**ALDH4A1 – Multifunctional fusion protein in Sus scrofa**

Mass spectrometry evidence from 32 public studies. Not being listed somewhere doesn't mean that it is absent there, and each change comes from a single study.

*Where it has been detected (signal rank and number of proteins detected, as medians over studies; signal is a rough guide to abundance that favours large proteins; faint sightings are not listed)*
  kidney [no. 61 of 3300 (1 study)]
  left ventricle [no. 150 of 5000 (1 study)]
  right ventricle [no. 160 of 5000 (1 study)]
  liver [no. 140 of 3700 (2 studies, 110 to 170)]
  left atrium [no. 200 of 5200 (1 study)]
  right atrium [no. 220 of 5200 (1 study)]
  glomerulus [no. 140 of 1400 (1 study)]
  oocytes [no. 190 of 1700 (1 study)]
  heart [no. 300 of 2400 (1 study)]
  anterior pituitary cells [no. 550 of 6400 (1 study)]
  fermented sausage (Sus scrofa with Lactococcus lactis) [no. 310 of 1900 (1 study)]
  granulosa cells [no. 440 of 3700 (2 studies, 280 to 600)]
  cerebral cortex [no. 560 of 4600 (1 study)]
  heart left ventricle [no. 420 of 2400 (2 studies, 400 to 450)]
  artery [no. 400 of 2100 (1 study)]
  pituitary gland [no. 930 of 6400 (1 study)]
  bladder urothelium [no. 260 of 490 (1 study)]
  lung [no. 850 of 4600 (1 study)]
  pancreatic ductal organoids [no. 1200 of 8300 (1 study)]
  skeletal muscle [no. 740 of 3000 (1 study)]
  lung lower lobe [no. 760 of 3200 (1 study)]
  caudate nucleus [no. 1000 of 5100 (1 study)]
  peripheral blood mononuclear cells [no. 750 of 2800 (1 study)]
  sperm [no. 610 of 1700 (1 study)]
  sperm [no. 630 of 1800 (1 study)]
  lung upper lobe [no. 820 of 2900 (1 study)]
  longissimus dorsi muscle [no. 1200 of 5100 (1 study)]
  lung [no. 1400 of 4200 (2 studies, 1300 to 1500)]
  IPEC-J2 cells [no. 1100 of 2000 (1 study)]
  airway leukocytes [no. 1200 of 2400 (1 study)]
  endometrium [no. 1900 of 5100 (1 study)]
  pancreas [no. 2200 of 6500 (2 studies, 1600 to 2800)]

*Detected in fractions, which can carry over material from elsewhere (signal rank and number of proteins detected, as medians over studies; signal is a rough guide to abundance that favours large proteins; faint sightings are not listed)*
  kidney, cytosol [no. 69 of 1600 (1 study)]
  liver, cytosol [no. 88 of 1300 (1 study)]

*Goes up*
  6 months vs 0 months old, large-body Lijiang pigs, in longissimus dorsi muscle of large-body Lijiang pigs: 2.1× (n=3)